CTC1 (CST complex subunit CTC1), Homo sapiens [Q2NKJ3]

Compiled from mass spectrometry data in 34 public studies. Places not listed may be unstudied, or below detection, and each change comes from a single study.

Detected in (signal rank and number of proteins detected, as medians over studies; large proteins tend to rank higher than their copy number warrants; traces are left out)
- iPSC-derived dopaminergic neurons: rank 1800 of 8800 (1 study)
- JJN-3 cells: rank 3500 of 8400 (1 study)
- U-87 MG cells: rank 3300 of 7400 (1 study)
- NCI-H929 cells: rank 4000 of 8500 (1 study)
- Jurkat cells: rank 4200 of 7700 (1 study)
- D283 Med cells: rank 5000 of 9600 (1 study)
- ovarian tumor: rank 5000 of 8900 (1 study)
- colon cancer cells: rank 4200 of 6100 (1 study)
- LM2 cells: rank 4600 of 7100 (1 study)
- MM.1S cells: rank 5000 of 8300 (1 study)
- A549 cells (Homo sapiens with Influenza A virus): rank 5200 of 8600 (1 study)
- HMC3 cells: rank 5100 of 8200 (1 study)
- HCT116 cells: rank 5000 of 7700 (4 studies, 3800 to 5800)
- 1321N1 cells: rank 6200 of 11000 (1 study)
- U2OS cells: rank 5700 of 8700 (1 study)
- SH-SY5Y cells: rank 6200 of 9400 (1 study)
- MDA-MB-468 cells: rank 7200 of 11000 (1 study)
- HEK293 cells: rank 7400 of 11000 (1 study)

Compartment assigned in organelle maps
- nucleus: NCI-H1975 cells
- cytosol, including cytoskeleton (UniProt gives nucleus and chromosome): HCC827 cells
- cytosol (UniProt gives nucleus and chromosome): HEK293 cells

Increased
- day 18 vs day 0 of neuronal induction, 3D culture, in human ReNcell neural stem cells differentiated into neurons: 1.5× (n=2)
- MVA infection (12 h) vs mock-infected (12 h), in PMA-differentiated human THP-1 macrophages: 1.4× (n=2)
- MVA infection with cytosine arabinoside (12 h) vs mock-infected (12 h), in PMA-differentiated human THP-1 macrophages: 1.4× (n=2)
- temozolomide for 10 days vs untreated, in human U251 glioblastoma cells under continuous temozolomide treatment: 1.7× (n=5)

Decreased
- covalent PIN1 inhibitor CL41 vs DMSO, in cultured human cells: 1.3× (n=2)
- CB039 (24 h) vs DMSO, in human HCT-116 colon cancer cells: 2.7× (n=4)
- CB093 (24 h) vs DMSO, in human HCT-116 colon cancer cells: 1.9× (n=4)
- day 8 vs day 0 of neuronal differentiation, in H9 human embryonic stem cells differentiating into induced neurons by NGN2 induction: 1.5× (n=2)
- day 10 vs day 0 of neuronal differentiation, in H9 human embryonic stem cells differentiating into induced neurons by NGN2 induction: 1.7× (n=2)
- day 12 vs day 0 of neuronal differentiation, in H9 human embryonic stem cells differentiating into induced neurons by NGN2 induction: 1.7× (n=2)
- day 9 of differentiation vs day 0 iPSCs, in human Ff-I01 iPSCs differentiated into hepatocyte-like cells in 2D culture: 2.2× (n=3)
- day 11 of differentiation vs day 0 iPSCs, in human Ff-I01 iPSCs differentiated into hepatocyte-like cells in 2D culture: 2.2× (n=3)
- day 13 of differentiation vs day 0 iPSCs, in human Ff-I01 iPSCs differentiated into hepatocyte-like cells in 2D culture: 2.9× (n=3)
- day 21 of differentiation vs day 0 iPSCs, in human Ff-I01 iPSCs differentiated into hepatocyte-like cells in 2D culture: 3.2× (n=3)
- palbociclib (7 days) vs DMSO, in serum-containing medium, in human MDA-MB-231 breast cancer cells: 1.9× (n=2)
- palbociclib (7 days) vs DMSO, serum-free medium for the last 24 h, in human MDA-MB-231 breast cancer cells: 1.7× (n=3)
- E14 (1 µM, 18 h) vs DMSO, in human MM.1S multiple myeloma cells: 1.7× (n=4)
- JNJ-64619178 plus indisulam (96 h) vs DMSO, in human PSN1 pancreatic cancer cells: 1.5× (n=8)
- day 3 vs day 0 of neuronal induction, 2D culture, in human ReNcell neural stem cells differentiated into neurons: 1.5× (n=2)
- day 8 vs day 0 of neuronal induction, 2D culture, in human ReNcell neural stem cells differentiated into neurons: 1.6× (n=2)
- day 18 vs day 0 of neuronal induction, 2D culture, in human ReNcell neural stem cells differentiated into neurons: 1.8× (n=2)

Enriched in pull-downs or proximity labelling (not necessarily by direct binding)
- p62 pull-down vs IgG control, untreated cells, in anti-p62 immunoprecipitates from human A549 cells vs IgG control immunoprecipitates from human A549 cells: quantified only in p62 IP untreated (n=4)
- EGFP-MAST1 truncation mast27 pull-down vs EGFP alone, in GFP-Trap pull-downs from human HEK293 cells overexpressing EGFP-tagged constructs: quantified only in MAST1 trunc 27 (n=3)
- nucleosome pull-down vs empty beads, in streptavidin-bead pull-downs from human HEK293T cell lysate: quantified only in nucleosome (n=3)
- EV RNA-tagged pull-down vs control, 5 h co-incubation, in RNA-binding protein pull-downs from human Jurkat T cells co-incubated with EVs from RBE cells: quantified only in EV RNA 5 h (n=3)

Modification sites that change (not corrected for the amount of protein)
- T714 phosphorylation (Q2NKJ3): 10% serum (10 min) vs untreated, in human HepG2 cells: 26× higher (n=4)